# DQX1 (ATP-dependent RNA helicase homolog DQX1) in Homo sapiens [Q8TE96]

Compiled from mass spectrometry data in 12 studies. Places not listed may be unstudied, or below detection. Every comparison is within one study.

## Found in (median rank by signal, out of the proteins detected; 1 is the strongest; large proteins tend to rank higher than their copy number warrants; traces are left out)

jejunal mucosa: rank 3200 of 6400 (1 study)
jejunal enterocytes: rank 3200 of 6200 (1 study)
VL-17A cells: rank 3200 of 6100 (1 study)
intestinal organoid monolayers (Homo sapiens with microbial community): rank 3900 of 6300 (1 study)
HepG2 cells: rank 4400 of 8200 (7 studies, 3300 to 6400)

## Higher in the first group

basal-out suspension culture vs Matrigel culture, both in differentiation medium for 6 days, in human jejunal enteroids derived from adult stem cells: 3.4-fold (n=4)
squamous cell carcinoma vs adenocarcinoma, in early-stage non-small cell lung cancer tumours: 1.9-fold (n=32)

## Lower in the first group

compound T (48 h) vs DMSO, in human LNCaP cells: 1.5-fold (n=3)